B3galnt1 (UDP-GalNAc:beta-1,3-N-acetylgalactosaminyltransferase 1), Rattus norvegicus [Q6AY39]

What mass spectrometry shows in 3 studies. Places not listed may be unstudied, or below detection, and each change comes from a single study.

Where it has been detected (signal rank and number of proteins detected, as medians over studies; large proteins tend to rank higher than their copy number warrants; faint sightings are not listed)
  INS-1E cells  rank 3600 of 10000 (1 study)
  spermatocytes  rank 2900 of 4300 (1 study)
  neurointermediate lobe of pituitary  rank 3800 of 7000 (1 study)

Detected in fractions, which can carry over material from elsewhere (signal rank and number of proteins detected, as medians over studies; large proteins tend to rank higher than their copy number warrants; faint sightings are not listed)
  INS-1E cells, membranes  rank 2100 of 9300 (1 study)

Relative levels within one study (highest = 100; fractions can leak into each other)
  fractions of INS-1E cells: membranes 100, nucleus 69, whole 48

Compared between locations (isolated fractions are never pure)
  membrane fraction vs total lysate — Rattus norvegicus INS-1E cells — 1.7-fold higher (n=3)